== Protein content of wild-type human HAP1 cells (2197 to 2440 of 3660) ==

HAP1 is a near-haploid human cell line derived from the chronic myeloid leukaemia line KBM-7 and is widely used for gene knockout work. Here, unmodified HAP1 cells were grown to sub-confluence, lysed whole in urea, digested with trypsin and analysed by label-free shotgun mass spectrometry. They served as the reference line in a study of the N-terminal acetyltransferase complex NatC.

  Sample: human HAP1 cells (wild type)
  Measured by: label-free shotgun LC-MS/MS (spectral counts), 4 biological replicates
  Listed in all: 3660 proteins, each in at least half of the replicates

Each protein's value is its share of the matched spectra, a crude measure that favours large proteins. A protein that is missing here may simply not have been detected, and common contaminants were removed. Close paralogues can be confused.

Chromosome transmission fidelity protein 18 homolog (CHTF18): 87 ppm; Serine/threonine-protein kinase OSR1 (OXSR1): 87 ppm; Kanadaptin (SLC4A1AP): 87 ppm, found in 3 of 4; High affinity cationic amino acid transporter 1 (SLC7A1): 87 ppm; Fragile X messenger ribonucleoprotein 1 (FMR1): 86 ppm; Receptor expression-enhancing protein 6 (REEP6): 86 ppm, found in 3 of 4; Pre-mRNA-splicing factor 38A (PRPF38A): 86 ppm; Apolipoprotein L2 (APOL2): 86 ppm, found in 3 of 4; Interferon-induced, double-stranded RNA-activated protein kinase (EIF2AK2): 86 ppm; Protein VAC14 homolog (VAC14): 86 ppm; Metal transporter CNNM3 (CNNM3): 86 ppm; Sphingomyelin phosphodiesterase 4 (SMPD4): 86 ppm; Nucleobindin-1 (NUCB1): 86 ppm; Sec1 family domain-containing protein 2 (SCFD2): 86 ppm; Homeobox protein Hox-D13 (HOXD13): 86 ppm; Multifunctional methyltransferase subunit TRM112-like protein (TRMT112): 86 ppm; Negative elongation factor A (NELFA): 86 ppm; MICOS complex subunit MIC27 (APOOL): 86 ppm; KRR1 small subunit processome component homolog (KRR1): 86 ppm; Upstream-binding protein 1 (UBP1): 86 ppm; m7GpppX diphosphatase (DCPS): 86 ppm; CD9 antigen (CD9): 86 ppm; ATP synthase F(0) complex subunit k, mitochondrial (ATP5MK): 86 ppm; DNA fragmentation factor subunit alpha (DFFA): 86 ppm, found in 3 of 4; Large ribosomal subunit protein bL9m (MRPL9): 86 ppm; Dystroglycan 1 (DAG1): 86 ppm.
Acyl carrier protein, mitochondrial (NDUFAB1): 86 ppm; Immunoglobulin-binding protein 1 (IGBP1): 86 ppm; Mitochondrial import inner membrane translocase subunit TIM16 (PAM16): 86 ppm; Small ribosomal subunit protein bS1m (MRPS28): 86 ppm; DnaJ homolog subfamily C member 8 (DNAJC8): 86 ppm; Protein lin-7 homolog C (LIN7C): 86 ppm; Large ribosomal subunit protein mL40 (MRPL40): 86 ppm; SCY1-like protein 2 (SCYL2): 86 ppm; Junctional adhesion molecule C (JAM3): 86 ppm; Recombining binding protein suppressor of hairless (RBPJ): 86 ppm; Mediator of RNA polymerase II transcription subunit 23 (MED23): 86 ppm; Syntaxin-5 (STX5): 86 ppm; Polycomb group RING finger protein 6 (PCGF6): 86 ppm; Double-stranded RNA-binding protein Staufen homolog 1 (STAU1): 86 ppm; Phosphatidylinositol transfer protein beta isoform (PITPNB): 86 ppm; Cullin-4A (CUL4A): 86 ppm; ER membrane protein complex subunit 5 (MMGT1): 86 ppm; THO complex subunit 1 (THOC1): 86 ppm; Large ribosomal subunit protein mL62 (MRPL58): 86 ppm; Centrin-2 (CETN2/CETN1): 86 ppm; Tubulin alpha-4A chain (TUBA4A): 86 ppm; Mitochondrial inner membrane protein OXA1L (OXA1L): 86 ppm; Methionine aminopeptidase 2 (METAP2): 86 ppm, found in 3 of 4; Ribosome maturation protein SBDS (SBDS): 86 ppm, found in 3 of 4; Protein sel-1 homolog 1 (SEL1L): 86 ppm, found in 3 of 4; Retinoic acid-induced protein 1 (RAI1): 85 ppm, found in 3 of 4.
NADH dehydrogenase [ubiquinone] iron-sulfur protein 4, mitochondrial (NDUFS4): 83 ppm; EH domain-containing protein 4 (EHD4/EHD1/EHD3): 83 ppm; Mitochondrial chaperone BCS1 (BCS1L): 83 ppm; Protein FAM3C (FAM3C): 82 ppm; Focadhesin (FOCAD): 82 ppm; Quinone oxidoreductase (CRYZ): 82 ppm; tRNA (guanine(26)-N(2))-dimethyltransferase (TRMT1): 82 ppm; Atypical kinase COQ8B, mitochondrial (COQ8B): 82 ppm; Spectrin beta chain, non-erythrocytic 2 (SPTBN2): 82 ppm; Protein KTI12 homolog (KTI12): 82 ppm; FAD-dependent oxidoreductase domain-containing protein 1 (FOXRED1): 82 ppm; DNA repair protein RAD50 (RAD50): 82 ppm; Protein O-glucosyltransferase 3 (POGLUT3): 82 ppm; RNA-binding protein NOB1 (NOB1): 82 ppm; Annexin A13 (ANXA13/ANXA11): 82 ppm; Protein phosphatase 1 regulatory subunit 12A (PPP1R12A): 82 ppm; Sepiapterin reductase (SPR): 82 ppm; U3 small nucleolar RNA-associated protein 25 homolog (UTP25): 82 ppm; Glutamyl-tRNA(Gln) amidotransferase subunit A, mitochondrial (QRSL1): 82 ppm, found in 3 of 4; PHD finger protein 14 (PHF14): 82 ppm; Nectin-2 (NECTIN2): 82 ppm; High mobility group protein HMGI-C (HMGA2): 82 ppm; CYFIP-related Rac1 interactor B (CYRIB): 82 ppm, found in 3 of 4; Clathrin light chain A (CLTA): 82 ppm; Translation initiation factor eIF2B subunit delta (EIF2B4): 82 ppm; Protoporphyrinogen oxidase (PPOX): 82 ppm.
Histone acetyltransferase KAT7 (KAT7): 82 ppm, found in 3 of 4; SOSS complex subunit B1 (NABP2): 82 ppm; Phosphatidylinositol transfer protein alpha isoform (PITPNA): 82 ppm, found in 3 of 4; Rho-related GTP-binding protein RhoC (RHOC): 82 ppm; NEDD8-conjugating enzyme Ubc12 (UBE2M): 82 ppm; E3 ubiquitin-protein ligase MYCBP2 (MYCBP2): 82 ppm; Pre-mRNA-splicing factor RBM22 (RBM22): 82 ppm; Beta-2-syntrophin (SNTB2): 82 ppm; DNA excision repair protein ERCC-6-like (ERCC6L): 82 ppm, found in 3 of 4; DNA polymerase epsilon subunit 3 (POLE3): 81 ppm; Xaa-Pro aminopeptidase 3 (XPNPEP3): 81 ppm; M-phase phosphoprotein 8 (MPHOSPH8): 81 ppm; Histone-lysine N-methyltransferase EZH2 (EZH2): 79 ppm, found in 3 of 4; Calcium/calmodulin-dependent protein kinase type II subunit delta (CAMK2D/CAMK2A): 79 ppm; Syntaxin-binding protein 3 (STXBP3): 79 ppm; Epidermal growth factor receptor substrate 15-like 1 (EPS15L1): 79 ppm; Asparaginyl-tRNA synthetase (NARS2): 79 ppm; Activating signal cointegrator 1 complex subunit 3 (ASCC3): 79 ppm; Guanine nucleotide-binding protein subunit beta-4 (GNB4): 79 ppm; Myelin protein zero-like protein 1 (MPZL1): 79 ppm; Cell division cycle protein 27 homolog (CDC27): 79 ppm; Coatomer subunit gamma-2 (COPG2): 79 ppm; Ubiquitin conjugation factor E4 A (UBE4A): 79 ppm; Lipase maturation factor 2 (LMF2): 79 ppm, found in 3 of 4; Dual specificity mitogen-activated protein kinase kinase 2 (MAP2K2): 79 ppm; DnaJ homolog subfamily C member 13 (DNAJC13): 79 ppm.
Golgin subfamily B member 1 (GOLGB1): 78 ppm; Death-inducer obliterator 1 (DIDO1): 78 ppm; Extended synaptotagmin-2 (ESYT2): 78 ppm; Splicing regulator SDE2 (SDE2): 78 ppm, found in 3 of 4; Mid1-interacting protein 1 (MID1IP1): 78 ppm; Low-density lipoprotein receptor (LDLR): 78 ppm; Syntenin-1 (SDCBP): 78 ppm; BRO1 domain-containing protein BROX (BROX): 78 ppm; U6 snRNA-associated Sm-like protein LSm6 (LSM6): 78 ppm; Deubiquitinase OTUD6B (OTUD6B): 78 ppm; Cytoplasmic aconitate hydratase (ACO1): 78 ppm; Gem-associated protein 7 (GEMIN7): 78 ppm; Beta-2-microglobulin (B2M): 78 ppm; Angio-associated migratory cell protein (AAMP): 78 ppm; Amyloid-beta precursor protein (APP): 78 ppm; Reticulophagy regulator 1 (RETREG1): 78 ppm; RalBP1-associated Eps domain-containing protein 1 (REPS1): 78 ppm; E3 ubiquitin-protein ligase listerin (LTN1): 78 ppm; Bcl-2-like protein 13 (BCL2L13): 78 ppm, found in 3 of 4; Centromere protein M (CENPM): 78 ppm; Protein ARV1 (ARV1): 78 ppm, found in 3 of 4; ATP synthase F(0) complex subunit f, mitochondrial (ATP5MF): 78 ppm; Copper-transporting ATPase 1 (ATP7A): 78 ppm; Afadin (AFDN): 78 ppm; Phosphatidylinositol 5-phosphate 4-kinase type-2 gamma (PIP4K2C): 78 ppm; Zinc finger CCCH domain-containing protein 15 (ZC3H15): 78 ppm.
Phospholipase A-2-activating protein (PLAA): 78 ppm; Leucine-rich repeat and WD repeat-containing protein 1 (LRWD1): 78 ppm; Serine/threonine-protein kinase 24 (STK24): 78 ppm; Phosphoserine phosphatase (PSPH): 78 ppm; Large ribosomal subunit protein eL34 (RPL34): 78 ppm; Protein PRRC1 (PRRC1): 78 ppm; Large ribosomal subunit protein uL13m (MRPL13): 78 ppm; Neuronal calcium sensor 1 (NCS1): 78 ppm; Mitochondrial inner membrane protein Mpv17 (MPV17): 78 ppm; Chromatin accessibility complex protein 1 (CHRAC1): 78 ppm; Polyadenylate-binding protein-interacting protein 2 (PAIP2): 78 ppm; PDZ domain-containing protein GIPC1 (GIPC1): 78 ppm; Perilipin-3 (PLIN3): 78 ppm; Zinc finger protein 280D (ZNF280D/ZNF280C): 78 ppm; HBS1-like protein (HBS1L): 77 ppm; Phenylalanine--tRNA ligase, mitochondrial (FARS2): 77 ppm; Pyridoxine-5'-phosphate oxidase (PNPO): 77 ppm, found in 3 of 4; S-methyl-5'-thioadenosine phosphorylase (MTAP): 77 ppm; ER membrane protein complex subunit 8 (EMC8): 77 ppm; Protein pelota homolog (PELO): 77 ppm, found in 3 of 4; Nucleoporin NUP35 (NUP35): 77 ppm; Disks large homolog 3 (DLG3): 77 ppm; Cullin-5 (CUL5): 77 ppm; Mothers against decapentaplegic homolog 3 (SMAD3): 77 ppm; Endoribonuclease Dicer (DICER1): 77 ppm; DNA-directed RNA polymerase II subunit RPB4 (POLR2D): 77 ppm.
rRNA-processing protein UTP23 homolog (UTP23): 77 ppm; NudC domain-containing protein 2 (NUDCD2): 77 ppm; Cyclin-T1 (CCNT1): 77 ppm; 3-keto-steroid reductase/17-beta-hydroxysteroid dehydrogenase 7 (HSD17B7): 76 ppm; Large ribosomal subunit protein uL10m (MRPL10): 76 ppm; Serine protease HTRA2, mitochondrial (HTRA2): 76 ppm; Dihydrofolate reductase (DHFR/DHFR2): 75 ppm; AP-3 complex subunit mu-1 (AP3M1): 75 ppm; RNA-binding protein 26 (RBM26): 75 ppm; Ubiquitin recognition factor in ER-associated degradation protein 1 (UFD1): 75 ppm; Large ribosomal subunit protein eL38 (RPL38): 75 ppm; Putative hydrolase DDAH2 (DDAH2): 75 ppm, found in 3 of 4; Mitogen-activated protein kinase kinase kinase kinase 4 (MAP4K4/TNIK): 75 ppm, found in 3 of 4; Large ribosomal subunit protein mL53 (MRPL53): 75 ppm; 1-phosphatidylinositol 4,5-bisphosphate phosphodiesterase gamma-1 (PLCG1): 75 ppm, found in 3 of 4; Cullin-3 (CUL3): 75 ppm; Calponin-2 (CNN2): 75 ppm; Pre-B-cell leukemia transcription factor 1 (PBX1): 75 ppm; ATP-dependent zinc metalloprotease YME1L1 (YME1L1): 75 ppm; Ankyrin repeat domain-containing protein 17 (ANKRD17): 75 ppm; Glutathione synthetase (GSS): 75 ppm; Nuclear ubiquitous casein and cyclin-dependent kinase substrate 1 (NUCKS1): 75 ppm; Glomulin (GLMN): 75 ppm; G2/mitotic-specific cyclin-B1 (CCNB1): 75 ppm; G patch domain-containing protein 8 (GPATCH8): 75 ppm, found in 3 of 4; Endoplasmic reticulum metallopeptidase 1 (ERMP1): 75 ppm.
COP9 signalosome complex subunit 7a (COPS7A): 75 ppm; Jupiter microtubule associated homolog 2 (JPT2): 75 ppm; NADH dehydrogenase [ubiquinone] 1 beta subcomplex subunit 5, mitochondrial (NDUFB5): 75 ppm; NADH dehydrogenase [ubiquinone] 1 alpha subcomplex subunit 7 (NDUFA7): 75 ppm; Negative elongation factor B (NELFB): 75 ppm; Monocarboxylate transporter 4 (SLC16A3): 75 ppm, found in 3 of 4; Large ribosomal subunit protein bL21m (MRPL21): 75 ppm; FERM, ARHGEF and pleckstrin domain-containing protein 1 (FARP1): 75 ppm; HAUS augmin-like complex subunit 6 (HAUS6): 75 ppm; Mitochondrial ornithine transporter 1 (SLC25A15): 75 ppm; Copper homeostasis protein cutC homolog (CUTC): 75 ppm; Putative dehydrogenase/reductase SDR family member 4-like 1 (DHRS4L1/DHRS4): 75 ppm, found in 3 of 4; Exportin-7 (XPO7): 75 ppm; Profilin-2 (PFN2): 75 ppm; Serine/threonine-protein phosphatase 2A 65 kDa regulatory subunit A beta isoform (PPP2R1B): 74 ppm; Arfaptin-2 (ARFIP2): 74 ppm; Protein S100-A6 (S100A6): 74 ppm, found in 3 of 4; Protein AATF (AATF): 74 ppm; Ubiquitin-like protein NEDD8 (NEDD8): 74 ppm; 5'(3')-deoxyribonucleotidase, cytosolic type (NT5C): 74 ppm; CCR4-NOT transcription complex subunit 9 (CNOT9): 74 ppm; Golgi-resident adenosine 3',5'-bisphosphate 3'-phosphatase (BPNT2): 74 ppm; RRP15-like protein (RRP15): 74 ppm, found in 3 of 4; Transducin-like enhancer protein 3 (TLE3): 74 ppm; ADP/ATP translocase 1 (SLC25A4): 74 ppm; Transcriptional regulator ATRX (ATRX): 74 ppm.
Armadillo repeat-containing protein 6 (ARMC6): 74 ppm; Ubiquitin-conjugating enzyme E2 S (UBE2S): 74 ppm; DNA-directed RNA polymerase I subunit RPA34 (POLR1G): 74 ppm; Valine--tRNA ligase, mitochondrial (VARS2): 74 ppm; Histone H2B type 1-J (H2BC11/H2BC17/H2BC3/…): 74 ppm; Catechol O-methyltransferase (COMT): 74 ppm; SAP30-binding protein (SAP30BP): 74 ppm; Phosphatidylinositol 4-phosphate 3-kinase C2 domain-containing subunit alpha (PIK3C2A): 74 ppm; Annexin A7 (ANXA7): 74 ppm; General transcription factor 3C polypeptide 5 (GTF3C5): 74 ppm; Signal recognition particle 9 kDa protein (SRP9): 74 ppm; Protein Niban 2 (NIBAN2): 74 ppm; CDK-activating kinase assembly factor MAT1 (MNAT1): 73 ppm; Coronin-1B (CORO1B): 73 ppm, found in 3 of 4; eEF1A lysine and N-terminal methyltransferase (METTL13): 73 ppm; Regulatory-associated protein of mTOR (RPTOR): 72 ppm, found in 3 of 4; ADP-ribosylation factor-binding protein GGA2 (GGA2): 72 ppm, found in 3 of 4; Small acidic protein (SMAP): 72 ppm; cTAGE family member 9 (CTAGE9/CTAGE3P/MIA2/…): 72 ppm, found in 3 of 4; Partner of Y14 and mago (PYM1): 72 ppm; Protein adenylyltransferase SelO, mitochondrial (SELENOO): 72 ppm; Tropomodulin-2 (TMOD2): 72 ppm, found in 3 of 4; Protein NEDD1 (NEDD1): 72 ppm, found in 3 of 4; 3-oxoacyl-[acyl-carrier-protein] synthase, mitochondrial (OXSM): 72 ppm, found in 3 of 4; Actin-related protein 8 (ACTR8): 72 ppm; Periphilin-1 (PPHLN1): 72 ppm.
Mitochondrial fission regulator 1-like (MTFR1L): 72 ppm, found in 3 of 4; COMM domain-containing protein 5 (COMMD5): 72 ppm; Erbin (ERBIN): 72 ppm; Large ribosomal subunit protein uL22m (MRPL22): 72 ppm; Superkiller complex protein 3 (SKIC3): 72 ppm; Scaffold attachment factor B2 (SAFB2): 72 ppm; Reticulocalbin-3 (RCN3): 72 ppm; Pre-mRNA-splicing factor ISY1 homolog (ISY1): 72 ppm; Phospholipid-transporting ATPase IG (ATP11C): 72 ppm; E3 SUMO-protein ligase PIAS1 (PIAS1): 72 ppm.